# greA (Transcription elongation factor GreA) in Staphylococcus aureus

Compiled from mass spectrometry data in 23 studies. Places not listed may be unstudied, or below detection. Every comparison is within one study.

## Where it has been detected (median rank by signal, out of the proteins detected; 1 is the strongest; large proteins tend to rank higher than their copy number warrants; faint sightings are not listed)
* cultured cells  #210 of 1300 (21 studies, middle half 150 to 320)

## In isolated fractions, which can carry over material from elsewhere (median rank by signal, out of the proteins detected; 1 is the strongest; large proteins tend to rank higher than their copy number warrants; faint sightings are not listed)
* cultured cells, culture medium  #86 of 650 (2 studies, 84 to 89)
* cultured cells, cell surface  #89 of 630 (2 studies, 86 to 92)

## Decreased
* A549 cell infection environment vs TSB medium — ciprofloxacin-resistant Staphylococcus aureus (strain NCTC 8325 background) — 3.2x (n=3)
* growth on bovine serum vs growth on BHI — Staphylococcus aureus JE2 (MRSA) cultures grown on agar — 2.4x (n=5)
* growth in milk vs growth on BHI — Staphylococcus aureus JE2 (MRSA) cultures grown on agar — 7.5x (n=5)
* growth in milk vs growth on bovine serum — Staphylococcus aureus JE2 (MRSA) cultures grown on agar — 2.8x (n=5)

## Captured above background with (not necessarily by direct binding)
* 6 µM L15 probe vs DMSO — Staphylococcus aureus USA300 Lac (JE2) cells, UV-irradiated, biotin-clicked and streptavidin-enriched — 3.9x (n=4)

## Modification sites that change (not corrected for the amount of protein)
* S41 phosphorylation (Q2FXW7): acidic pH 5.5 vs pH 7.4, wild type — Staphylococcus aureus NCTC 8325 cells — 2.1x higher (n=4)
* T81 phosphorylation (Q2FXW7): acidic pH 5.5 vs pH 7.4, wild type — Staphylococcus aureus NCTC 8325 cells — 2.7x lower (n=4)